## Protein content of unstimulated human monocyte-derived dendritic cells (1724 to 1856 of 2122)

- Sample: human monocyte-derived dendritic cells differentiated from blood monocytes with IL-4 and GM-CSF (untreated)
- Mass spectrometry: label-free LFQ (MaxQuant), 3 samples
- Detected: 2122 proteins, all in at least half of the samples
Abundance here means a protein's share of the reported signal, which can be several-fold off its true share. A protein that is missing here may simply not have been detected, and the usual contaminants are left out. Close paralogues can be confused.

| rank | symbol | description | abundance (ppm) | found in |
| --- | --- | --- | --- | --- |
| 1724 | GBP2 | Guanylate-binding protein 2 | 22 | 2/3 |
| 1725 | NSUN2 | RNA cytosine C(5)-methyltransferase NSUN2 | 22 | 3/3 |
| 1726 | ITPK1 | Inositol-tetrakisphosphate 1-kinase | 21 | 2/3 |
| 1727 | ALDOC | Fructose-bisphosphate aldolase C | 21 | 2/3 |
| 1728 | CPM | Carboxypeptidase M | 21 | 2/3 |
| 1729 | MAGOH/MAGOHB | Protein mago nashi homolog | 21 | 2/3 |
| 1730 | GNA13 | Guanine nucleotide-binding protein subunit alpha-13 | 21 | 2/3 |
| 1731 | THYN1 | Thymocyte nuclear protein 1 | 21 | 3/3 |
| 1732 | GPSM3 | G-protein-signaling modulator 3 | 21 | 2/3 |
| 1733 | SELENOF | Selenoprotein F | 21 | 3/3 |
| 1734 | WDFY1 | WD repeat and FYVE domain-containing protein 1 | 21 | 2/3 |
| 1735 | AIMP2 | Aminoacyl tRNA synthase complex-interacting multifunctional protein 2 | 21 | 3/3 |
| 1736 | C11orf54 | Ester hydrolase C11orf54 | 21 | 3/3 |
| 1737 | SEC16A | Protein transport protein Sec16A | 21 | 3/3 |
| 1738 | TIMM9 | Mitochondrial import inner membrane translocase subunit Tim9 | 21 | 2/3 |
| 1739 | VPS36 | Vacuolar protein-sorting-associated protein 36 | 21 | 3/3 |
| 1740 | PRPF4 | U4/U6 small nuclear ribonucleoprotein Prp4 | 21 | 3/3 |
| 1741 | UFD1 | Ubiquitin recognition factor in ER-associated degradation protein 1 | 21 | 3/3 |
| 1742 | FAM162A | Protein FAM162A | 21 | 2/3 |
| 1743 | ATXN10 | Ataxin-10 | 21 | 3/3 |
| 1744 | DNMT1 | DNA (cytosine-5)-methyltransferase 1 | 21 | 3/3 |
| 1745 | NRDC | Nardilysin | 21 | 3/3 |
| 1746 | TMCO1 | Calcium load-activated calcium channel | 20 | 2/3 |
| 1747 | SORD | Sorbitol dehydrogenase | 20 | 2/3 |
| 1748 | PACS1 | Phosphofurin acidic cluster sorting protein 1 | 20 | 3/3 |
| 1749 | ATP5MF | ATP synthase F(0) complex subunit f, mitochondrial | 20 | 2/3 |
| 1750 | APIP | Methylthioribulose-1-phosphate dehydratase | 20 | 3/3 |
| 1751 | LSM3 | U6 snRNA-associated Sm-like protein LSm3 | 20 | 2/3 |
| 1752 | CZIB | CXXC motif containing zinc binding protein | 20 | 2/3 |
| 1753 | JPT2 | Jupiter microtubule associated homolog 2 | 20 | 3/3 |
| 1754 | GGH | Gamma-glutamyl hydrolase | 20 | 2/3 |
| 1755 | PLOD3 | Multifunctional procollagen lysine hydroxylase and glycosyltransferase LH3 | 20 | 2/3 |
| 1756 | HERC4 | Probable E3 ubiquitin-protein ligase HERC4 | 20 | 2/3 |
| 1757 | SNRNP40 | U5 small nuclear ribonucleoprotein 40 kDa protein | 20 | 2/3 |
| 1758 | MYO1C | Unconventional myosin-Ic | 20 | 3/3 |
| 1759 | HNRNPLL | Heterogeneous nuclear ribonucleoprotein L-like | 20 | 3/3 |
| 1760 | PMM2 | Phosphomannomutase 2 | 20 | 2/3 |
| 1761 | PGRMC2 | Membrane-associated progesterone receptor component 2 | 20 | 3/3 |
| 1762 | PLOD1 | Procollagen-lysine,2-oxoglutarate 5-dioxygenase 1 | 20 | 2/3 |
| 1763 | GRIPAP1 | GRIP1-associated protein 1 | 20 | 2/3 |
| 1764 | NIT2 | Omega-amidase NIT2 | 20 | 3/3 |
| 1765 | POLDIP3 | Polymerase delta-interacting protein 3 | 20 | 3/3 |
| 1766 | CTNNBL1 | Beta-catenin-like protein 1 | 20 | 3/3 |
| 1767 | EML2 | Echinoderm microtubule-associated protein-like 2 | 20 | 2/3 |
| 1768 | DRG1 | Developmentally-regulated GTP-binding protein 1 | 20 | 3/3 |
| 1769 | VPS18 | Vacuolar protein sorting-associated protein 18 homolog | 20 | 3/3 |
| 1770 | SUMF2 | Inactive C-alpha-formylglycine-generating enzyme 2 | 20 | 2/3 |
| 1771 | SART1 | U4/U6.U5 tri-snRNP-associated protein 1 | 20 | 3/3 |
| 1772 | DDRGK1 | DDRGK domain-containing protein 1 | 20 | 2/3 |
| 1773 | DAB2 | Disabled homolog 2 | 20 | 2/3 |
| 1774 | TSG101 | Tumor susceptibility gene 101 protein | 20 | 2/3 |
| 1775 | PDIA5 | Protein disulfide-isomerase A5 | 20 | 2/3 |
| 1776 | CYP2S1 | Cytochrome P450 2S1 | 20 | 2/3 |
| 1777 | VPS16 | Vacuolar protein sorting-associated protein 16 homolog | 20 | 2/3 |
| 1778 | RABEP2 | Rab GTPase-binding effector protein 2 | 19 | 2/3 |
| 1779 | IVD | Isovaleryl-CoA dehydrogenase, mitochondrial | 19 | 2/3 |
| 1780 | ADSL | Adenylosuccinate lyase | 19 | 2/3 |
| 1781 | IDE | Insulin-degrading enzyme | 19 | 2/3 |
| 1782 | SCIMP | SLP adapter and CSK-interacting membrane protein | 19 | 2/3 |
| 1783 | NDUFB5 | NADH dehydrogenase [ubiquinone] 1 beta subcomplex subunit 5, mitochondrial | 19 | 2/3 |
| 1784 | RTRAF | RNA transcription, translation and transport factor protein | 19 | 3/3 |
| 1785 | CLASP2 | CLIP-associating protein 2 | 19 | 3/3 |
| 1786 | IDI1/IDI2 | Isopentenyl-diphosphate Delta-isomerase 1 | 19 | 3/3 |
| 1787 | YTHDF3 | YTH domain-containing family protein 3 | 19 | 3/3 |
| 1788 | FXR1 | RNA-binding protein FXR1 | 19 | 2/3 |
| 1789 | HMGCL | Hydroxymethylglutaryl-CoA lyase, mitochondrial | 19 | 2/3 |
| 1790 | SRSF10/SRSF12 | Serine/arginine-rich splicing factor 10 | 19 | 2/3 |
| 1791 | ELMO2 | Engulfment and cell motility protein 2 | 19 | 2/3 |
| 1792 | EXOC4 | Exocyst complex component 4 | 19 | 3/3 |
| 1793 | BPNT1 | 3'(2'),5'-bisphosphate nucleotidase 1 | 19 | 2/3 |
| 1794 | FLOT1 | Flotillin-1 | 19 | 3/3 |
| 1795 | NDUFC2/NDUFC2-KCTD14 | NADH dehydrogenase [ubiquinone] 1 subunit C2 | 19 | 2/3 |
| 1796 | DNAJA2 | DnaJ homolog subfamily A member 2 | 19 | 2/3 |
| 1797 | LACTB2 | Endoribonuclease LACTB2 | 18 | 2/3 |
| 1798 | ECPAS | Proteasome adapter and scaffold protein ECM29 | 18 | 3/3 |
| 1799 | HS1BP3 | HCLS1-binding protein 3 | 18 | 2/3 |
| 1800 | ZFYVE16 | Zinc finger FYVE domain-containing protein 16 | 18 | 3/3 |
| 1801 | PC | Pyruvate carboxylase, mitochondrial | 18 | 3/3 |
| 1802 | GYG1 | Glycogenin-1 | 18 | 2/3 |
| 1803 | DPYD | Dihydropyrimidine dehydrogenase [NADP(+)] | 18 | 2/3 |
| 1804 | KRAS | GTPase KRas | 18 | 2/3 |
| 1805 | TNPO3 | Transportin-3 | 18 | 3/3 |
| 1806 | HYCC1 | Hyccin | 18 | 2/3 |
| 1807 | RHOT2 | Mitochondrial Rho GTPase 2 | 18 | 3/3 |
| 1808 | PCM1 | Pericentriolar material 1 protein | 18 | 3/3 |
| 1809 | SHPK | Sedoheptulokinase | 18 | 2/3 |
| 1810 | NDUFA7 | NADH dehydrogenase [ubiquinone] 1 alpha subcomplex subunit 7 | 18 | 2/3 |
| 1811 | CIAO1 | Probable cytosolic iron-sulfur protein assembly protein CIAO1 | 18 | 2/3 |
| 1812 | NCBP1 | Nuclear cap-binding protein subunit 1 | 18 | 2/3 |
| 1813 | BIN1 | Myc box-dependent-interacting protein 1 | 18 | 3/3 |
| 1814 | IKBKB | Inhibitor of nuclear factor kappa-B kinase subunit beta | 18 | 2/3 |
| 1815 | EEFSEC | Selenocysteine-specific elongation factor | 18 | 2/3 |
| 1816 | PRPSAP2 | Phosphoribosyl pyrophosphate synthase-associated protein 2 | 18 | 2/3 |
| 1817 | TXLNA | Alpha-taxilin | 18 | 3/3 |
| 1818 | MCMBP | Mini-chromosome maintenance complex-binding protein | 18 | 2/3 |
| 1819 | CSNK2A2 | Casein kinase II subunit alpha' | 18 | 2/3 |
| 1820 | COASY | Bifunctional coenzyme A synthase | 18 | 2/3 |
| 1821 | TIAL1 | Nucleolysin TIAR | 18 | 3/3 |
| 1822 | DCTN4 | Dynactin subunit 4 | 18 | 3/3 |
| 1823 | SEC23IP/DDHD2 | SEC23-interacting protein | 18 | 2/3 |
| 1824 | CHERP | Calcium homeostasis endoplasmic reticulum protein | 18 | 2/3 |
| 1825 | DYNC1LI2 | Cytoplasmic dynein 1 light intermediate chain 2 | 18 | 3/3 |
| 1826 | NEK7 | Serine/threonine-protein kinase Nek7 | 18 | 2/3 |
| 1827 | PARVB/PARVA | Beta-parvin | 17 | 2/3 |
| 1828 | SYPL1 | Synaptophysin-like protein 1 | 17 | 2/3 |
| 1829 | SLC44A1 | Choline transporter-like protein 1 | 17 | 2/3 |
| 1830 | RRAGA | Ras-related GTP-binding protein A | 17 | 2/3 |
| 1831 | TBC1D10B | TBC1 domain family member 10B | 17 | 3/3 |
| 1832 | GBE1 | 1,4-alpha-glucan-branching enzyme | 17 | 2/3 |
| 1833 | TMEM165 | Putative divalent cation/proton antiporter TMEM165 | 17 | 2/3 |
| 1834 | TGOLN2 | Trans-Golgi network integral membrane protein 2 | 17 | 3/3 |
| 1835 | TSFM | Elongation factor Ts, mitochondrial | 17 | 3/3 |
| 1836 | MOB4 | MOB-like protein phocein | 17 | 2/3 |
| 1837 | PPM1B | Protein phosphatase 1B | 17 | 2/3 |
| 1838 | MYD88 | Myeloid differentiation primary response protein MyD88 | 17 | 3/3 |
| 1839 | COPS5 | COP9 signalosome complex subunit 5 | 17 | 3/3 |
| 1840 | SEC24B | Protein transport protein Sec24B | 17 | 2/3 |
| 1841 | SF3A2 | Splicing factor 3A subunit 2 | 17 | 2/3 |
| 1842 | LRCH4 | Leucine-rich repeat and calponin homology domain-containing protein 4 | 17 | 3/3 |
| 1843 | LSM8 | U6 snRNA-associated Sm-like protein LSm8 | 17 | 2/3 |
| 1844 | PPP1R14B/LIMK2 | Protein phosphatase 1 regulatory subunit 14B | 17 | 2/3 |
| 1845 | CLPTM1 | Putative lipid scramblase CLPTM1 | 17 | 3/3 |
| 1846 | DYNLT1 | Dynein light chain Tctex-type 1 | 17 | 2/3 |
| 1847 | STAT2 | Signal transducer and activator of transcription 2 | 16 | 2/3 |
| 1848 | NDUFB3 | NADH dehydrogenase [ubiquinone] 1 beta subcomplex subunit 3 | 16 | 2/3 |
| 1849 | RABGGTA | Geranylgeranyl transferase type-2 subunit alpha | 16 | 2/3 |
| 1850 | RNPS1 | RNA-binding protein with serine-rich domain 1 | 16 | 2/3 |
| 1851 | ARL3 | ADP-ribosylation factor-like protein 3 | 16 | 2/3 |
| 1852 | CARHSP1 | Calcium-regulated heat-stable protein 1 | 16 | 3/3 |
| 1853 | NDUFA6 | NADH dehydrogenase [ubiquinone] 1 alpha subcomplex subunit 6 | 16 | 2/3 |
| 1854 | DENND4C | DENN domain-containing protein 4C | 16 | 2/3 |
| 1855 | STAM2 | Signal transducing adapter molecule 2 | 16 | 3/3 |
| 1856 | SKAP2 | Src kinase-associated phosphoprotein 2 | 16 | 2/3 |